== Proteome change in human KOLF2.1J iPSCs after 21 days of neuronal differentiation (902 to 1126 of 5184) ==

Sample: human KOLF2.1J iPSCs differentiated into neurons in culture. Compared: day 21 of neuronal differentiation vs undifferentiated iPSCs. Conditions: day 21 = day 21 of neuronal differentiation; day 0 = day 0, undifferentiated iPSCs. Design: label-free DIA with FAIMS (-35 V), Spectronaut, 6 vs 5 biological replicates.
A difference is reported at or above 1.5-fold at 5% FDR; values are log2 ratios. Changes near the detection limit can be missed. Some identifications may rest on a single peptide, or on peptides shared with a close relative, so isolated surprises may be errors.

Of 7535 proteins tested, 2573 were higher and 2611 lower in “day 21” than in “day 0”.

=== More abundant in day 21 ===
Regulating synaptic membrane exocytosis protein 3 (RIMS3) | +4.0, 6/6 agree
Contactin-associated protein 1 (CNTNAP1) | +4.0, 6/6 agree
14-3-3 protein gamma (YWHAG) | +4.0, 6/6 agree
GRB2-associated and regulator of MAPK protein 2 (GAREM2) | +4.0, 6/6 agree
Cartilage acidic protein 1 (CRTAC1) | +4.0, 6/6 agree
Epididymis-specific alpha-mannosidase (MAN2B2) | +3.9, 6/6 agree
Aldehyde dehydrogenase 1A1 (ALDH1A1) | +3.9, 6/6 agree
Noelin (OLFM1) | +3.9, 6/6 agree
Tyrosine-protein phosphatase non-receptor type substrate 1 (SIRPA/SIRPB1) | +3.9, 6/6 agree
Retinol-binding protein 1 (RBP1) | +3.9, 6/6 agree
Ligand-dependent nuclear receptor-interacting factor 1 (LRIF1) | +3.9, 6/6 agree
Microtubule-associated serine/threonine-protein kinase 1 (MAST1) | +3.9, 6/6 agree
Ras-related protein Rab-33A (RAB33A) | +3.9, 6/6 agree
Glycerol-3-phosphate dehydrogenase 1-like protein (GPD1L) | +3.9, 6/6 agree
Synapsin-1 (SYN1) | +3.9, 6/6 agree
Transmembrane protein 143 (TMEM143) | +3.9, 6/6 agree
Neuronal pentraxin-1 (NPTX1) | +3.9, 6/6 agree
Ras-related protein Rab-6B (RAB6B) | +3.9, 6/6 agree
Arf-GAP with coiled-coil, ANK repeat and PH domain-containing protein 3 (ACAP3) | +3.9, 6/6 agree
HECT domain E3 ubiquitin protein ligase 4 (HECTD4) | +3.8, 6/6 agree
Tubulin beta-8 chain (TUBB8) | +3.8, 6/6 agree
RNA-binding protein Nova-1 (NOVA1) | +3.8, 6/6 agree
Leucine-rich repeat and fibronectin type-III domain-containing protein 3 (LRFN3) | +3.8, 6/6 agree
Tubulin beta-2A chain (TUBB2A) | +3.8, 6/6 agree
H(+)/Cl(-) exchange transporter 6 (CLCN6) | +3.8, 6/6 agree
Huntingtin-interacting protein 1-related protein (HIP1R) | +3.8, 6/6 agree
Spectrin beta chain, non-erythrocytic 2 (SPTBN2) | +3.8, 6/6 agree
Phospholipid transfer protein C2CD2L (C2CD2L) | +3.8, 5/5 agree
Guanine nucleotide-binding protein G(o) subunit alpha (GNAO1) | +3.8, 6/6 agree
Leucine-rich repeat-containing protein 4B (LRRC4B) | +3.8, 6/6 agree
Intraflagellar transport protein 140 homolog (IFT140) | +3.8, 6/6 agree
Ephrin type-B receptor 2 (EPHB2) | +3.8, 6/6 agree
Cell adhesion molecule 1 (CADM1) | +3.8, 6/6 agree
cAMP-dependent protein kinase catalytic subunit alpha (PRKACA) | +3.8, 6/6 agree
SLIT-ROBO Rho GTPase-activating protein 3 (SRGAP3) | +3.8, 6/6 agree
Metallophosphoesterase MPPED2 (MPPED2) | +3.8, 6/6 agree
Potassium/sodium hyperpolarization-activated cyclic nucleotide-gated channel 4 (HCN4) | +3.7, 6/6 agree
Synaptotagmin-3 (SYT3) | +3.7, 6/6 agree
Tripartite motif-containing protein 3 (TRIM3) | +3.7, 6/6 agree
Lysophospholipase D GDPD1 (GDPD1) | +3.7, 6/6 agree
Teneurin-4 (TENM4) | +3.7, 6/6 agree
Amphiphysin (AMPH) | +3.7, 6/6 agree
Protein NipSnap homolog 3A (NIPSNAP3A) | +3.7, 6/6 agree
Neuroserpin (SERPINI1) | +3.7, 6/6 agree
AP-3 complex subunit beta-2 (AP3B2) | +3.7, 6/6 agree
Protein FAM210B, mitochondrial (FAM210B) | +3.7, 5/5 agree
Actin filament-associated protein 1 (AFAP1) | +3.7, 6/6 agree
Voltage-dependent calcium channel subunit alpha-2/delta-1 (CACNA2D1) | +3.7, 6/6 agree
Neurogenic locus notch homolog protein 2 (NOTCH2) | +3.7, 6/6 agree
Secernin-1 (SCRN1) | +3.7, 6/6 agree
Serpin B9 (SERPINB9) | +3.7, 6/6 agree
Arf-GAP with GTPase, ANK repeat and PH domain-containing protein 2 (AGAP2) | +3.7, 6/6 agree
TBC1 domain family member 24 (TBC1D24) | +3.7, 6/6 agree
Coronin-2B (CORO2B) | +3.6, 6/6 agree
N(G),N(G)-dimethylarginine dimethylaminohydrolase 1 (DDAH1) | +3.6, 6/6 agree
Homer protein homolog 3 (HOMER3) | +3.6, 6/6 agree
Ras-related protein Rab-3C (RAB3C) | +3.6, 6/6 agree
Tubulin polyglutamylase TTLL7 (TTLL7) | +3.6, 6/6 agree
Protein FAM241B (FAM241B) | +3.6, 6/6 agree
Rho GTPase-activating protein 33 (ARHGAP33) | +3.6, 6/6 agree
Cell cycle exit and neuronal differentiation protein 1 (CEND1) | +3.6, 6/6 agree
Ephrin-B2 (EFNB2) | +3.6, 6/6 agree
Mitochondrial 10-formyltetrahydrofolate dehydrogenase (ALDH1L2) | +3.6, 6/6 agree
TPD52 like 2 (TPD52L2) | +3.5, 6/6 agree
Phosphatidylinositol 3-kinase regulatory subunit alpha (PIK3R1) | +3.5, 6/6 agree
Retinoic acid-induced protein 1 (RAI1) | +3.5, 6/6 agree
Disco-interacting protein 2 homolog C (DIP2C) | +3.5, 6/6 agree
Synapsin-3 (SYN3) | +3.5, 6/6 agree
Protein AMN1 homolog (AMN1) | +3.5, 6/6 agree
Solute carrier family 53 member 1 (XPR1) | +3.5, 6/6 agree
Histone H2B type 1-A (H2BC1) | +3.5, 4/4 agree
Vacuolar protein sorting-associated protein 37D (VPS37D) | +3.5, 4/4 agree
Extracellular sulfatase Sulf-2 (SULF2) | +3.5, 6/6 agree
NAD(P) transhydrogenase, mitochondrial (NNT) | +3.5, 6/6 agree
Glutamate receptor-interacting protein 1 (GRIP1) | +3.5, 6/6 agree
WD repeat-containing protein 37 (WDR37) | +3.5, 6/6 agree
1-acyl-sn-glycerol-3-phosphate acyltransferase alpha (AGPAT1) | +3.5, 6/6 agree
Immunoglobulin superfamily member 3 (IGSF3) | +3.5, 6/6 agree
Vesicle-associated membrane protein 2 (VAMP2) | +3.5, 6/6 agree
Testis-expressed protein 2 (TEX2) | +3.5, 6/6 agree
DmX-like protein 2 (DMXL2) | +3.5, 6/6 agree
Glutamate receptor 4 (GRIA4) | +3.4, 6/6 agree
Coronin-1A (CORO1A) | +3.4, 6/6 agree
IgLON family member 5 (IGLON5) | +3.4, 6/6 agree
Roundabout homolog 2 (ROBO2) | +3.4, 6/6 agree
Cytoplasmic polyadenylation element-binding protein 4 (CPEB4) | +3.4, 6/6 agree
Astrotactin-2 (ASTN2) | +3.4, 6/6 agree
Brain acid soluble protein 1 (BASP1) | +3.4, 6/6 agree
HECT and RLD domain containing E3 ubiquitin protein ligase family member 1 (HERC1) | +3.4, 6/6 agree
One cut domain family member 3 (ONECUT3) | +3.4, 6/6 agree
Transmembrane protein 65 (TMEM65) | +3.4, 6/6 agree
Receptor-type tyrosine-protein phosphatase delta (PTPRD) | +3.4, 6/6 agree
Tubulin alpha-1A chain (TUBA1A) | +3.4, 6/6 agree
V-type proton ATPase 116 kDa subunit a 1 (ATP6V0A1) | +3.4, 6/6 agree
Interferon-stimulated 20 kDa exonuclease-like 2 (ISG20L2) | +3.4, 6/6 agree
Dedicator of cytokinesis protein 11 (DOCK11) | +3.4, 6/6 agree
Actin-binding protein WASF1 (WASF1) | +3.4, 6/6 agree
Acyl-coenzyme A diphosphatase FITM2 (FITM2) | +3.4, 6/6 agree
Vimentin (VIM) | +3.4, 6/6 agree
Heterochromatin protein 1-binding protein 3 (HP1BP3) | +3.4, 6/6 agree
Neuronal vesicle trafficking-associated protein 2 (NSG2) | +3.4, 6/6 agree
ADP-ribose glycohydrolase MACROD1 (MACROD1) | +3.4, 6/6 agree
Integrin alpha-7 (ITGA7) | +3.4, 6/6 agree
Neurocan core protein (NCAN) | +3.4, 6/6 agree
Zinc finger C2HC domain-containing protein 1A (ZC2HC1A) | +3.4, 6/6 agree
Leucine-rich repeat LGI family member 2 (LGI2) | +3.4, 6/6 agree
Putative hydrolase DDAH2 (DDAH2) | +3.4, 6/6 agree
Cysteine-rich protein 2 (CRIP2) | +3.4, 6/6 agree
Ribokinase (RBKS) | +3.4, 6/6 agree
Signal peptide, CUB and EGF-like domain-containing protein 1 (SCUBE1) | +3.4, 6/6 agree
LRRC29 | +3.4, 6/6 agree
Tectonin beta-propeller repeat-containing protein 1 (TECPR1) | +3.3, 6/6 agree

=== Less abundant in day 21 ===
5'-nucleotidase domain-containing protein 1 (NT5DC1) | -2.8, 6/6 agree
Formin-like protein 3 (FMNL3) | -2.8, 2/2 agree
Inverted formin-2 (INF2) | -2.8, 6/6 agree
26S proteasome non-ATPase regulatory subunit 10 (PSMD10) | -2.8, 2/2 agree
ATR-interacting protein (ATRIP) | -2.8, 2/2 agree
Leucine zipper protein 1 (LUZP1) | -2.8, 6/6 agree
Nucleoside diphosphate kinase, mitochondrial (NME4) | -2.8, 6/6 agree
Cholinephosphotransferase 1 (CHPT1) | -2.8, 2/2 agree
Origin recognition complex subunit 6 (ORC6) | -2.8, 3/3 agree
FYVE, RhoGEF and PH domain-containing protein 6 (FGD6) | -2.8, 2/2 agree
Apolipoprotein L2 (APOL2) | -2.8, 2/2 agree
Tonsoku-like protein (TONSL) | -2.8, 5/5 agree
Putative postmeiotic segregation increased 2-like protein 11 (PMS2P11) | -2.8, 2/2 agree
Shugoshin 1 (SGO1) | -2.8, 2/2 agree
Neutral amino acid transporter B(0) (SLC1A5) | -2.8, 6/6 agree
Small integral membrane protein 26 (SMIM26) | -2.8, 4/4 agree
Poly(A) RNA polymerase GLD2 (TENT2) | -2.8, 2/2 agree
Transcription termination factor 1 (TTF1) | -2.8, 4/4 agree
RING1 and YY1-binding protein (RYBP) | -2.8, 5/5 agree
Cyclin-dependent kinase 18 (CDK18) | -2.7, 3/3 agree
Uncharacterized protein KIAA1671 (KIAA1671) | -2.7, 4/4 agree
Cartilage-associated protein (CRTAP) | -2.7, 5/5 agree
DNA polymerase delta catalytic subunit (POLD1) | -2.7, 6/6 agree
Alpha-mannosidase 2 (MAN2A1) | -2.7, 6/6 agree
Peroxynitrite isomerase THAP4 (THAP4) | -2.7, 3/3 agree
SCAN domain-containing protein 3 (SCAND3) | -2.7, 4/4 agree
Cysteine protease ATG4C (ATG4C) | -2.7, 3/3 agree
NHS-like protein 3 (NHSL3) | -2.7, 2/2 agree
SMC5-SMC6 complex localization factor protein 1 (SLF1) | -2.7, 2/2 agree
F-actin-uncapping protein LRRC16A (CARMIL1) | -2.7, 6/6 agree
Dual specificity protein kinase TTK (TTK) | -2.7, 3/3 agree
Ribosomal oxygenase 2 (RIOX2) | -2.7, 4/4 agree
Replication protein A 32 kDa subunit (RPA2) | -2.7, 6/6 agree
DNA polymerase alpha catalytic subunit (POLA1) | -2.7, 5/5 agree
E3 ubiquitin-protein ligase RNF4 (RNF4) | -2.7, 2/2 agree
Tyrosine-protein kinase receptor TYRO3 (TYRO3) | -2.7, 4/4 agree
Poly(A)-specific ribonuclease PARN (PARN) | -2.7, 6/6 agree
BCL-6 corepressor (BCOR) | -2.7, 6/6 agree
Helicase MOV-10 (MOV10) | -2.7, 5/5 agree
Peptidyl-prolyl cis-trans isomerase FKBP10 (FKBP10) | -2.7, 6/6 agree
Nucleus accumbens-associated protein 1 (NACC1) | -2.7, 6/6 agree
Frizzled-7 (FZD7) | -2.7, 4/4 agree
Translation initiation factor eIF2 assembly protein (CDC123) | -2.7, 6/6 agree
eIF-2-alpha kinase GCN2 (EIF2AK4) | -2.7, 6/6 agree
E3 ubiquitin-protein ligase RNF213 (RNF213) | -2.7, 6/6 agree
REST corepressor 1 (RCOR1) | -2.7, 6/6 agree
Alpha-1,3-mannosyl-glycoprotein 2-beta-N-acetylglucosaminyltransferase (MGAT1) | -2.7, 6/6 agree
TUBA1C | -2.7, 6/6 agree
Nucleoplasmin-3 (NPM3) | -2.7, 6/6 agree
WD repeat-containing protein 74 (WDR74) | -2.7, 6/6 agree
(Lyso)-N-acylphosphatidylethanolamine lipase (ABHD4) | -2.7, 4/4 agree
tRNA pseudouridine(38/39) synthase (PUS3) | -2.7, 4/4 agree
Serine/threonine-protein kinase 10 (STK10) | -2.6, 5/5 agree
Neuroblast differentiation-associated protein AHNAK (AHNAK) | -2.6, 6/6 agree
Tyrosyl-DNA phosphodiesterase 2 (TDP2) | -2.6, 6/6 agree
AP-1 complex subunit gamma-like 2 (AP1G2) | -2.6, 2/2 agree
rRNA N(6)-adenosine-methyltransferase ZCCHC4 (ZCCHC4) | -2.6, 2/2 agree
Unconventional myosin-IXb (MYO9B) | -2.6, 4/4 agree
Phosphatidylinositol 3,4,5-trisphosphate 5-phosphatase 2 (INPPL1) | -2.6, 6/6 agree
Glucosamine 6-phosphate N-acetyltransferase (GNPNAT1) | -2.6, 6/6 agree
Large ribosomal subunit protein mL55 (MRPL55) | -2.6, 3/3 agree
Protein strawberry notch homolog 1 (SBNO1) | -2.6, 6/6 agree
Chromobox protein homolog 2 (CBX2) | -2.6, 6/6 agree
DnaJ homolog subfamily C member 9 (DNAJC9) | -2.6, 6/6 agree
Prolyl 3-hydroxylase 1 (P3H1) | -2.6, 6/6 agree
Uridine phosphorylase 1 (UPP1) | -2.6, 2/2 agree
Cytoplasmic 60S subunit biogenesis factor ZNF622 (ZNF622) | -2.6, 6/6 agree
Carboxypeptidase Z (CPZ) | -2.6, 3/3 agree
Neuronal acetylcholine receptor subunit beta-2 (CHRNB2) | -2.6, 6/6 agree
All trans-polyprenyl-diphosphate synthase PDSS2 (PDSS2) | -2.6, 5/5 agree
ATP-dependent RNA helicase DDX55 (DDX55) | -2.6, 6/6 agree
Small ribosomal subunit protein uS19 (RPS15) | -2.6, 6/6 agree
Serine/threonine-protein kinase ATR (ATR) | -2.6, 4/4 agree
Gamma-taxilin (TXLNG) | -2.6, 6/6 agree
Suppressor of fused homolog (SUFU) | -2.6, 6/6 agree
Pescadillo homolog (PES1) | -2.6, 6/6 agree
Integrin alpha-5 (ITGA5) | -2.6, 2/2 agree
Speckle targeted PIP5K1A-regulated poly(A) polymerase (TUT1) | -2.6, 4/5 agree
Protein THEMIS2 (THEMIS2) | -2.6, 2/2 agree
Sorting nexin-33 (SNX33) | -2.6, 6/6 agree
Centrosomal AT-AC splicing factor (CENATAC) | -2.6, 5/5 agree
RNA-binding protein 27 (RBM27) | -2.6, 6/6 agree
WD repeat-containing protein 75 (WDR75) | -2.6, 6/6 agree
Cystathionine beta-synthase (CBS) | -2.6, 6/6 agree
DNA mismatch repair protein Msh2 (MSH2) | -2.6, 6/6 agree
Protein AF1q (MLLT11) | -2.6, 2/2 agree
PH domain leucine-rich repeat-containing protein phosphatase 1 (PHLPP1) | -2.6, 6/6 agree
Dual specificity protein phosphatase 6 (DUSP6) | -2.6, 3/3 agree
Tyrosine-protein phosphatase non-receptor type 13 (PTPN13) | -2.6, 6/6 agree
Nucleolar protein 14 (NOP14) | -2.5, 6/6 agree
DNA/RNA-binding protein KIN17 (KIN) | -2.5, 4/4 agree
Adenylate kinase isoenzyme 6 (AK6) | -2.5, 5/5 agree
Zinc finger and BTB domain-containing protein 9 (ZBTB9) | -2.5, 6/6 agree
Activating transcription factor 7-interacting protein 1 (ATF7IP) | -2.5, 6/6 agree
EH domain-containing protein 4 (EHD4) | -2.5, 6/6 agree
BEN domain-containing protein 3 (BEND3) | -2.5, 6/6 agree
Protein zwilch homolog (ZWILCH) | -2.5, 6/6 agree
Ribosome production factor 2 homolog (RPF2) | -2.5, 6/6 agree
Testis development-related protein (TDRP) | -2.5, 2/2 agree
Centrosome-associated protein 350 (CEP350) | -2.5, 5/5 agree
Rac GTPase-activating protein 1 (RACGAP1) | -2.5, 2/2 agree
Laminin subunit beta-2 (LAMB2) | -2.5, 4/4 agree
BTB/POZ domain-containing protein KCTD9 (KCTD9) | -2.5, 4/4 agree
Cobalamin trafficking protein CblD (MMADHC) | -2.5, 6/6 agree
DNA mismatch repair protein Msh6 (MSH6) | -2.5, 6/6 agree
U3 small nucleolar RNA-associated protein 18 homolog (UTP18) | -2.5, 6/6 agree
DNA polymerase epsilon catalytic subunit A (POLE) | -2.5, 3/3 agree
DNA oxidative demethylase ALKBH2 (ALKBH2) | -2.5, 2/2 agree
Midasin (MDN1) | -2.5, 6/6 agree
Insulin-degrading enzyme (IDE) | -2.5, 6/6 agree
Zinc finger CCHC domain-containing protein 9 (ZCCHC9) | -2.5, 4/4 agree
Probable ATP-dependent RNA helicase DHX37 (DHX37) | -2.5, 6/6 agree
Semaphorin-6A (SEMA6A) | -2.5, 6/6 agree